# Ephrin type-A receptor 4 (EPHA4) in Homo sapiens

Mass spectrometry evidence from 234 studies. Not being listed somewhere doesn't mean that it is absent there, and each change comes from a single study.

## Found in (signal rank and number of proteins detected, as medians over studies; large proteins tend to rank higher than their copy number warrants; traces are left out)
* thyroid — #230 of 1900 (1 study)
* cerebrospinal fluid — #160 of 740 (30 studies, middle half 130 to 200)
* lymph node — #340 of 2000 (1 study)
* prefrontal cortex — #900 of 8500 (1 study)
* CA1 region of hippocampus — #820 of 5300 (1 study)
* hippocampal graft (Homo sapiens with Mus musculus) — #990 of 7600 (1 study)
* brain organoids (Homo sapiens with Oropouche virus) — #930 of 5200 (1 study)
* entorhinal cortex — #890 of 4800 (1 study)
* iPSC-derived cortical neurons — #880 of 4600 (1 study)
* iPSC-derived midbrain progenitor cells — #1100 of 6700 (1 study)
* premotor cortex — #860 of 3700 (1 study)
* COR-L24 cells — #1300 of 8500 (1 study)
* perirhinal cortex — #1000 of 4900 (1 study)
* hippocampus — #980 of 4100 (4 studies, 790 to 1200)
* cerebral cortex — #1200 of 5500 (5 studies, 900 to 2400)
* temporal cortex — #1100 of 4800 (2 studies, 1000 to 1200)
* MNT-1 cells — #1200 of 5800 (2 studies, 930 to 1600)
* striatum — #480 of 840 (1 study)
* embryoid bodies — #1400 of 7200 (1 study)
* white matter — #1400 of 5200 (2 studies, 760 to 2000)
* amniotic fluid — #810 of 1700 (2 studies, 510 to 1100)
* CHLA-266 cells — #1100 of 2700 (1 study)
* right atrial appendage — #1400 of 3900 (1 study)
* stem cell-derived cerebral organoids — #1800 of 5600 (1 study)
* occipital cortex — #1500 of 3800 (1 study)
* MIA PaCa-2 cells — #1900 of 6100 (8 studies, middle half 1200 to 3000)
* urine — #1200 of 2000 (5 studies, 520 to 1800)
* iPSC-derived neural cells — #2400 of 8300 (1 study)
* K029A cells — #2200 of 6600 (1 study)
* cortical organoids — #2200 of 6100 (1 study)
* brain — #2000 of 5100 (3 studies, 1800 to 3100)
* frontal cortex — #1800 of 3900 (4 studies, 700 to 2000)
* iPSC-derived neurons — #2600 of 8100 (3 studies, 2600 to 3800)
* cerebellum — #1700 of 3300 (1 study)
* lentoid bodies — #2900 of 8700 (1 study)
* parietal cortex — #1900 of 3700 (1 study)
* temporal lobe — #1900 of 3800 (1 study)
* embryonic stem cells — #3000 of 9300 (2 studies, 2800 to 3300)
* BT-549 cells — #2700 of 7200 (2 studies, 1700 to 3800)
* dorsolateral prefrontal cortex — #1700 of 2800 (1 study)
* organotypic epidermis — #2800 of 6700 (1 study)
* middle temporal gyrus — #2000 of 3200 (1 study)
* Ewing sarcoma cells — #3000 of 7300 (1 study)
* motor cortex — #2000 of 3000 (1 study)
* sensorimotor cortex — #2100 of 3200 (1 study)
* H4 cells — #2800 of 5100 (1 study)
* high-grade glioma — #2600 of 4600 (1 study)
* dentate gyrus — #2700 of 4900 (1 study)
* HPAC cells — #3200 of 6100 (1 study)
* DKFZ-BT40 cells — #3300 of 5600 (1 study)
* mesenchymal stem cells — #3600 of 6800 (1 study)
* SW1463 cells — #4000 of 8600 (1 study)
* right atrium — #3300 of 5200 (1 study)
* substantia nigra — #3300 of 5200 (1 study)
* pericytes — #3800 of 6500 (1 study)
* Ewing sarcoma xenograft tumors (Homo sapiens with Mus musculus) — #3500 of 5600 (1 study)
* cerebral organoids — #4100 of 7500 (3 studies, 2900 to 4800)
* SK-MEL-28 cells — #4900 of 11000 (1 study)
* PSN1 cells — #4500 of 8900 (1 study)
* HAP1 cells — #4000 of 7200 (6 studies, 2800 to 4300)
* LX-2 cells — #4100 of 7300 (2 studies, 3800 to 4400)
* iPSC-derived astrocytes (Homo sapiens with JC polyomavirus) — #4200 of 7600 (1 study)
* HEK293T cells — #4300 of 7800 (5 studies, 3800 to 6600)
* Hs 578T cells — #3600 of 5500 (1 study)
* foreskin fibroblasts — #4200 of 7200 (1 study)
* iPSC-derived cardiomyocytes — #4600 of 8600 (2 studies, 3900 to 5300)
* cardiac endothelial cells — #4500 of 8400 (1 study)
* hESC-derived organoids — #4200 of 7200 (1 study)
* blastocyst — #3800 of 5800 (1 study)
* mesangial cells — #4200 of 6800 (1 study)
* telencephalic organoids — #3900 of 5900 (1 study)
* pericytes (Homo sapiens with Human immunodeficiency virus 1 with Severe acute respiratory syndrome coronavirus 2) — #4100 of 6500 (1 study)
* pericytes (Homo sapiens with Severe acute respiratory syndrome coronavirus 2) — #4100 of 6500 (1 study)
* skin organoid epidermis — #4300 of 7100 (1 study)
* DKFZ-BT66 cells — #3900 of 5700 (1 study)
* umbilical vein endothelial cells — #4200 of 6500 (1 study)
* HFFF-TERT fibroblasts (Homo sapiens with Human betaherpesvirus 5) — #4600 of 7800 (1 study)
* neural progenitor cells — #4500 of 7500 (2 studies, 4400 to 4600)
* Flp-In T-REx 293 cells — #4800 of 8300 (1 study)
* MRC-5 cells (Homo sapiens with Simian adenovirus Y25 with Severe acute respiratory syndrome coronavirus 2) — #4100 of 5900 (1 study)
* HEK293 cells — #4800 of 7900 (6 studies, 1500 to 5300)
* A673 cells — #4300 of 6300 (1 study)
* QBI-293 cells — #4500 of 7000 (1 study)
* aortic endothelial cells — #5000 of 8600 (1 study)
* MCF7 cells — #4600 of 7200 (7 studies, 1600 to 6200)
* MCF10A cells — #4300 of 6300 (1 study)
* cardiac organoids — #4500 of 6600 (1 study)
* D283 Med cells — #5600 of 9600 (1 study)
* blood outgrowth endothelial cells — #5400 of 8300 (1 study)
* lung endothelial cells — #5500 of 8500 (1 study)
* 1321N1 cells — #6200 of 11000 (1 study)
* HUVEC — #5500 of 8500 (1 study)
* IMR-90 cells — #5200 of 7500 (1 study)
* kidney endothelial cells — #5500 of 8500 (1 study)
* MDA-MB-468 cells — #6300 of 11000 (1 study)
* Flp-In 293 cells — #5300 of 7700 (1 study)
* head and neck squamous cell carcinoma tumor — #5900 of 9200 (1 study)
* brain endothelial cells — #5700 of 8500 (1 study)
* cultured cancer cells — #5700 of 8300 (1 study)
* HT-1080 cells — #6000 of 8900 (1 study)
* LS180 cells — #7200 of 11000 (1 study)

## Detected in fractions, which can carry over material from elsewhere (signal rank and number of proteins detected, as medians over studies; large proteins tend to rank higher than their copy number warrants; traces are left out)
* MIA PaCa-2 cells, cell surface — #140 of 1300 (1 study)
* Ewing sarcoma xenograft tumors, plasma membrane (Homo sapiens with Mus musculus) — #180 of 1800 (1 study)
* T128 cells, cell surface — #240 of 2800 (1 study)
* HCC4018 cells, culture medium — #180 of 1500 (1 study)
* cerebrospinal fluid, bead-enriched fraction — #220 of 1500 (1 study)
* HaCaT cells, cell surface — #200 of 1100 (1 study)
* HF-TERT fibroblasts, cell surface (Homo sapiens with human cytomegalovirus) — #240 of 1700 (1 study)
* MIA PaCa-2 cells, culture medium — #310 of 2500 (3 studies, 130 to 490)
* SUIT-2 cells, culture medium — #290 of 1900 (1 study)
* HFFF-TERT fibroblasts, cell surface — #300 of 1900 (2 studies, 280 to 330)
* cerebrospinal fluid, depleted of abundant proteins — #220 of 750 (3 studies, 120 to 230)
* HEK293T cells, culture medium — #340 of 1600 (1 study)
* cerebrospinal fluid, extracellular vesicles — #320 of 1300 (1 study)
* 1411H cells, culture medium — #290 of 990 (1 study)
* cerebral cortex, synaptoneurosomes — #670 of 5400 (1 study)
* HEK293T cells, lysosomes — #520 of 2700 (1 study)
* N/TERT keratinocytes, cell surface — #560 of 2800 (1 study)
* WI-26 fibroblasts, culture medium — #500 of 2000 (1 study)
* angular gyrus, sarkosyl-insoluble fraction — #1000 of 7500 (1 study)
* MDA-MB-468 cells, culture medium — #570 of 2400 (1 study)
* blood plasma, depleted of abundant proteins — #600 of 2600 (2 studies, 490 to 700)
* SW480 cells, culture medium — #740 of 3700 (2 studies, 640 to 840)
* white matter, extracellular vesicles — #790 of 3500 (1 study)
* brain white matter, myelin — #950 of 4600 (1 study)
* HEK293T cells, extracellular vesicles — #840 of 3400 (2 studies, 540 to 1100)
* angular gyrus, Sarkosyl-soluble fraction — #930 of 4000 (1 study)
* colorectal cancer organoids, culture medium — #900 of 3700 (1 study)
* iPSC-derived astrocytes, extracellular vesicles — #930 of 3600 (1 study)

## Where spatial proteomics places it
* plasma membrane — Flp-In 293 cells, HEK293 cells, U2OS cells

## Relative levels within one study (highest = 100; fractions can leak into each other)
* bone cancer cell lines 100, soft tissue cancer cell lines 85, urinary tract cancer cells 75, esophagus cancer cell lines 66, down to haematopoietic and lymphoid cancer cell lines 22
* MCF7 cells 100, BT-549 cells 74, HCC70 cells 33, HCC1954 cells 28, down to HCC1569 cells 21
* MCF7 cells 100, T47D cells 88, MDA-MB-157 cells 66, BT-20 cells 44, down to HCC1419 cells 28
* MDA-MB-453 cells 100, BT-549 cells 79, SUM185PE cells 62, MDA-MB-468 cells 44, down to HCC1937 cells 33
* embryoid bodies 100, foreskin fibroblasts 29, induced pluripotent stem cells 13
* PEER cells 100, COG-LL-319h cells 91, TALL-104 cells 81, Kasumi-2 cells 80, down to COG-LL-355h cells 9
* COR-L24 cells 100, KYSE-270 cells 4, TT cells 1, SU.86.86 cells 1
* MIA PaCa-2 cells 100, HPAC cells 56, Panc 10.05 cells 11, AsPC-1 cells 2, down to SW1990 cells 1
* NCI-H1975 cells culture medium 100, NCI-H1437 cells culture medium 57, NCI-H23 cells culture medium 24

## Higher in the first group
* human A431 epidermoid carcinoma cells | gefitinib (48 h) vs untreated, both with control siRNA | 1.5× (n=3)
* human BT-549 breast cancer cells vs human MCF-10A breast epithelial cells | BT-549 triple-negative breast cancer cells vs non-tumorigenic MCF-10A cells | 5.8× (n=9)
* human cerebral organoids derived from stem cells | day 25 vs day 0 of differentiation | 1.5× (n=4)
* human CHLA-10 Ewing sarcoma cells with doxycycline-inducible EWSR1-FLI1 shRNA | doxycycline-induced EWSR1-FLI1 knockdown vs untreated | 2.2× (n=3)
* 10-week cortical organoids differentiated from human induced pluripotent stem cells vs human induced pluripotent stem cells (UCLiOO017-A-1 line) | cortical organoids (IDMA medium) vs undifferentiated iPSCs | quantified only in IDMA organoid (n=3)
* 10-week cortical organoids differentiated from human induced pluripotent stem cells vs human induced pluripotent stem cells (UCLiOO017-A-1 line) | cortical organoids (BrainPhys medium) vs undifferentiated iPSCs | quantified only in BrainPhys organoid (n=3)
* cultured human cells | covalent PIN1 inhibitor CL71 vs DMSO | 1.5× (n=2)
* embryoid bodies differentiated from human hi12 iPSCs vs human hi12 induced pluripotent stem cells | embryoid bodies vs iPSCs | 7.5× (n=3)
* embryoid bodies differentiated from human H9 embryonic stem cells vs human H9 embryonic stem cells | embryoid body differentiation vs undifferentiated stem cells | 1.4× (n=3)
* embryoid bodies differentiated from human HS980 embryonic stem cells vs human HS980 embryonic stem cells | embryoid body differentiation vs undifferentiated stem cells | 1.5× (n=3)
* patient-derived GNS166 glioma stem cells cultured as adherent neural stem cell cultures | 5 µM FRB44 vs untreated | 1.6× (n=4)
* patient-derived GNS166 glioma stem cells cultured as adherent neural stem cell cultures | 5 µM FRB56 vs untreated | 1.9× (n=4)
* human HCC827 lung adenocarcinoma cells | gefitinib-resistant HCC827/GR vs parental HCC827 | quantified only in GR resistant (n=3)
* mitoplasts from human HEK293 cells | ATPAF1, ATPAF2 and FMC1 triple knockout vs wild type | 2.3× (n=2)
* human HFFF-TERT fibroblasts | MG132 (from 2 h after infection) vs no MG132, in vaccinia virus infection at 12 h | 1.8× (n=3)
* human HFFF-TERT telomerase-immortalised foreskin fibroblasts | MVA infection with cytosine arabinoside (18 h) vs mock-infected | 1.9× (n=2)
* human HFFF-TERT telomerase-immortalised foreskin fibroblasts | heat-inactivated MVA (18 h) vs mock-infected | 1.9× (n=2)
* proliferative early-passage human IMR90 lung fibroblasts | Inflachromene (5 days) vs untreated | 1.7× (n=3)
* human hiPSC-derived Ngn2-induced neurons vs human hiPSCs | Ngn2-induced neurons (18 days) vs hiPSCs | 3× (n=2)
* human iPSC-derived NGN2-induced glial-free excitatory neurons (igNeurons) differentiated from iPSCs | 9 days of differentiation vs undifferentiated iPSCs | quantified only in Day 9 (n=3)
* human iPSC-derived NGN2-induced glial-free excitatory neurons (igNeurons) differentiated from iPSCs | day 15 vs day 9 of differentiation | 2.2× (n=3)
* human iPSC-derived NGN2-induced glial-free excitatory neurons (igNeurons) differentiated from iPSCs | day 40 neurons vs undifferentiated iPSCs | quantified only in Day 40 (n=3)
* human iPSC-derived cells carrying doxycycline-inducible NGN2, cultured feeder-free | day 7 of neuronal induction vs undifferentiated iPSCs | 1.8× (n=3)
* human iPSC-derived cells carrying doxycycline-inducible NGN2, cultured feeder-free | day 14 of neuronal induction vs undifferentiated iPSCs | 3.8× (n=3)
* human KOLF2.1J iPSCs differentiated into neurons in culture | day 3 of neuronal differentiation vs undifferentiated iPSCs | 2.4× (n=5)
* human KOLF2.1J iPSCs differentiated into neurons in culture | day 7 of neuronal differentiation vs undifferentiated iPSCs | 6.4× (n=5)
* human KOLF2.1J iPSCs differentiated into neurons in culture | day 10 of neuronal differentiation vs undifferentiated iPSCs | 7.8× (n=5)
* human KOLF2.1J iPSCs differentiated into neurons in culture | day 14 of neuronal differentiation vs undifferentiated iPSCs | 8.4× (n=5); this study has 2 more such comparisons
* human Ff-I01 iPSCs differentiated into hepatocyte-like cells in 2D culture | day 9 of differentiation vs day 0 iPSCs | 2.4× (n=3)
* human Ff-I01 iPSCs differentiated into hepatocyte-like cells in 2D culture | day 11 of differentiation vs day 0 iPSCs | 6× (n=3)
* human Ff-I01 iPSCs differentiated into hepatocyte-like cells in 2D culture | day 13 of differentiation vs day 0 iPSCs | 4.8× (n=3)
* immortalized human KM155C25 skeletal muscle satellite cells | differentiation day 2 (48 h) vs proliferating myoblasts (day -1) | 1.4× (n=3)
* immortalized human KM155C25 skeletal muscle satellite cells | differentiation day 3 (72 h) vs proliferating myoblasts (day -1) | 1.4× (n=3)
* immortalized human KM155C25 skeletal muscle satellite cells | differentiation day 4 (96 h) vs proliferating myoblasts (day -1) | 1.3× (n=3)
* human NB1 neuroblastoma cells | ALKAL2 (24 h) vs untreated | 1.6× (n=2)
* human SK-ES-1 Ewing sarcoma cells with doxycycline-inducible EWSR1-FLI1 shRNA | doxycycline-induced EWSR1-FLI1 knockdown vs untreated | 1.6× (n=3)
* urine of people in living kidney transplantation | recipients 4 weeks after transplantation vs donors before transplantation | 2.3× (n=23)
* urine of people in living kidney transplantation | recipients 1 year after transplantation vs donors before transplantation | 4× (n=4)

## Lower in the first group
* human 22Rv1 prostate cancer cells vs human RWPE-1 benign prostate epithelial cells | 22Rv1 prostate cancer cells vs benign RWPE-1 cells, both in MEM | quantified only in RWPE-1 MEM (n=3)
* human A375 melanoma cells | riboflavin-deficient vs 1 µM riboflavin medium, 144 h | 1.6× (n=5)
* high-abundance-protein-depleted serum from adult humans | COVID-19 patients vs healthy controls | 1.7× (n=7)
* brain organoids derived from human induced pluripotent stem cells | prototypic OROV BeAn infection vs mock | 1.7× (n=3)
* brain organoids derived from human induced pluripotent stem cells | novel reassortant OROV infection vs mock | 1.5× (n=3)
* cerebrospinal fluid from human donors | 0.1% blood spike-in vs no blood | 1.7× (n=4)
* cerebrospinal fluid from human patients | subarachnoid hemorrhage vs control | 1.9× (n=4)
* human HEK293 cells | BI03058451 (1 µM, 24 h) vs DMSO | 1.4× (n=3)
* human HEK293 cells | cycloheximide (100 µg/ml, 24 h) vs DMSO | 1.3× (n=3)
* human HEK293 cells | CC-885 (1 µM, 24 h) vs DMSO | 1.3× (n=3)
* human HEK293 cells | COX6B1 knockout vs wild type | 1.7× (n=3)
* human HEK293 cells | SDHA knockout vs control | 2.3× (n=3)
* human HEK293 wild-type cells | hypoxia (1% O2, 1 week) vs normoxia (21% O2) | 1.6× (n=3)
* human HEK cells with inducible His-tagged SPG7 | doxycycline-induced SPG7 E409Q vs uninduced (DMSO) | 1.7× (n=5)
* extracellular vesicles from human HEK-293T cells | TSPAN2 overexpression vs CD63 overexpression | 1.6× (n=3)
* human HFF-1 foreskin fibroblasts | HCMV infection (72 h) vs mock, in wild-type cells | 2.1× (n=4)
* human HFF-1 foreskin fibroblasts | HCMV infection (72 h) vs mock, in ZAP knockout cells | 2.1× (n=4)
* human HFFF-TERT fibroblasts | vaccinia virus 4 h vs 18 h mock | 1.4× (n=3)
* human HFFF-TERT fibroblasts | vaccinia virus 6 h vs 18 h mock | 1.5× (n=3)
* human HFFF-TERT fibroblasts | vaccinia virus 8 h vs 18 h mock | 1.9× (n=3)
* human HFFF-TERT fibroblasts | vaccinia virus 12 h vs 18 h mock | 2.3× (n=3)
* human HFFF-TERT fibroblasts | vaccinia virus 18 h vs 18 h mock | 2.7× (n=3)
* human HFFF-TERT fibroblasts, cell-surface glycoprotein enrichment | vaccinia virus infection (18 h) vs mock | 2.8× (n=2)
* proliferative early-passage human IMR90 lung fibroblasts | hydrogen peroxide (2 h, lysed 24 h later) vs untreated | 1.6× (n=3)
* small extracellular vesicles from the supernatant of human iPSC-derived astrocytes | JC polyomavirus infection (day 14) vs mock infection | 2.4× (n=4)
* small extracellular vesicles from the supernatant of human iPSC-derived astrocytes | JC polyomavirus infection (day 21) vs mock infection | 3.1× (n=4)
* small extracellular vesicles from the supernatant of human iPSC-derived astrocytes | JC polyomavirus infection (day 28) vs mock infection | 2.8× (n=4)
* small extracellular vesicles from the supernatant of human iPSC-derived astrocytes | TNFα and IL-1β stimulation (14 days) vs unstimulated | 5.1× (n=5)
* human iPSC-derived (KOLF2.1J) neurons differentiated for 21 days | HSV-1 (MOI 1, 5 days) vs mock infection | 1.7× (n=3)
* human JMSU1 bladder cancer cells | erdafitinib-resistant vs parental | 2× (n=3)
* human K029A melanoma cells | chronic BRAF-inhibitor resistant vs parental, both DMSO-treated | 8× (n=3)
* human LNCaP prostate cancer cells vs human RWPE-1 benign prostate epithelial cells | LNCaP prostate cancer cells vs benign RWPE-1 cells, both in MEM | quantified only in RWPE-1 MEM (n=3)
* human MCF-7 breast cancer cells FACS-sorted from 3D spheroids | co-culture with neural progenitor cells vs spheroids alone | 2.1× (n=4)
* human MCF7 breast cancer cells | STARD7 shRNA knockdown vs control shRNA | 1.9× (n=3)
* human MCF7 breast cancer cells | tamoxifen-resistant (TAMR) vs parental, both serum-starved and unstimulated | 2.6× (n=3)
* serum-free culture medium of human MDA-MB-231 breast cancer cells | palbociclib (7 days) vs DMSO | 1.8× (n=3)
* human NB1 neuroblastoma cells | ALKAL2 with lorlatinib vs ALKAL2 alone, 24 h | 1.4× (n=2)
* human PC3 prostate cancer cells vs human RWPE-1 benign prostate epithelial cells | PC3 prostate cancer cells vs benign RWPE-1 cells, both in MEM | quantified only in RWPE-1 MEM (n=3)
* human PSN1 pancreatic cancer cells | JNJ-64619178 plus indisulam (96 h) vs DMSO | 1.5× (n=8)
* in vitro differentiated human SGBS adipocytes | 10 µM TCBPS vs DMSO (4 days) | 1.8× (n=4)
* human pluripotent stem cells differentiating into cerebral organoids | 8 days vs 0 min of differentiation | 1.4× (n=4)
* intact dorsal forebrain-enriched telencephalic organoids grown from human H9 embryonic stem cells | day 60 vs day 40 | 1.5× (n=3)
* human naive pluripotent stem cells differentiated in 2D culture toward trophectoderm | 2% DMSO vs N2B27 medium without DMSO | 2.3×
* human U251 glioblastoma cells under continuous temozolomide treatment | temozolomide for 21 days vs untreated | 1.8× (n=5)
* human UM-Chor1 chordoma cells expressing Cas9 | TBXT-inhibiting DARPin D4 vs control DARPin E3_5, both with non-targeting sgRNA | 3.4× (n=3)
* human UM-Chor1 chordoma cells expressing Cas9 | TBXT-inhibiting DARPin D4 vs control DARPin E3_5, both with IGFBP3 knockout | 3.4× (n=3)
* human VCaP prostate cancer cells after 2 days in hormone-deprived medium | 1 nM R1881 for 28 h vs DMSO | 1.7× (n=3)

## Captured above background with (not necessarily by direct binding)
* streptavidin pull-downs of surface proximity-biotinylated proteins from human BLM melanoma cells | anti-PD-L1 proximity biotinylation pull-down vs IgG1 isotype control | 5.2× (n=3)
* cell surface of human 293T cells | biotinylated glycoproteins vs non-biotinylated background, parental cells | 54× (n=4)
* streptavidin pull-downs from patient-derived glioblastoma culture U3047MG | endocytosed biotinylated capture vs control capture, hypoxia | quantified only in Endocytosed hypoxia (n=3)

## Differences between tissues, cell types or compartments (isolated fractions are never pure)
* extracellular vesicles isolated by density gradient from postmortem brain tissue of individuals with Alzheimer's disease | density fraction 7 (mitochondria-enriched EVs) vs fraction 4 (endo-lysosomal-enriched EVs) | 1.6× lower (n=8)
* extracellular vesicles isolated by density gradient from postmortem brain tissue of individuals with Alzheimer's disease | density fraction 8 vs fraction 1 | 2× lower (n=5)
* Homo sapiens culture medium | CAF secretome vs colorectal cancer cell secretome | 1.5× higher (n=9)
* Homo sapiens CD4+ T cells | membrane/organelle fraction vs cytosol, resting cells | 2.1× higher (n=3)
* cortical brain tissue of healthy adult humans | isolated cerebral vessels vs bulk cortical tissue | 4.1× lower (n=4)
* Homo sapiens cerebrospinal fluid | extracellular vesicles vs input CSF | 3× lower (n=2, technical repeats)
* human HEK293T cells expressing cleavable epitope-tagged SEC61b | microsomes vs cell lysate | 1.7× higher (n=3)
* human SW480 colorectal cancer cells | small extracellular vesicles vs cell lysate | quantified only in SW480 sEV (n=3)
* laser-microdissected formalin-fixed post-mortem human brain tissue | white matter vs cortex in control brain | 8.8× lower (n=3)

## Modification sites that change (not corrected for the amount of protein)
* K587 ubiquitination (GlyGly on lysine) (P54764): human TMD8 B-cell lymphoma cells expressing analog-sensitive CSK-T266G | 3-IB-PP1 (5 min) vs DMSO | 1.9× higher (n=3)
* K735 ubiquitylation (diGly remnant) (P54764): human HAP1 cells | GCN2 knockout vs AAVS1 control, both treated with azacytidine (4 h) | 2.5× lower (n=3)
* S887 phosphorylation (P54764): human pluripotent stem cells differentiating into cerebral organoids | 4 days vs 0 min of differentiation | 2.1× lower (n=4)
* S887 phosphorylation (P54764): human pluripotent stem cells differentiating into cerebral organoids | 8 days vs 0 min of differentiation | 2.4× lower (n=4)
* Y602 phosphotyrosine (P54764): human TMD8 lymphoma cells expressing BTK | pirtobrutinib vs DMSO in wild-type BTK cells | 1.6× higher (n=2)
* Y602 phosphotyrosine (P54764): human TMD8 lymphoma cells expressing BTK | pirtobrutinib vs DMSO in BTK L528W cells | 1.5× higher (n=3)
* Y779 phosphorylation (P54764): human pancreatic ductal adenocarcinoma cells | copanlisib plus subasumstat (24 h) vs vehicle control (24 h) | 1.5× lower (n=3)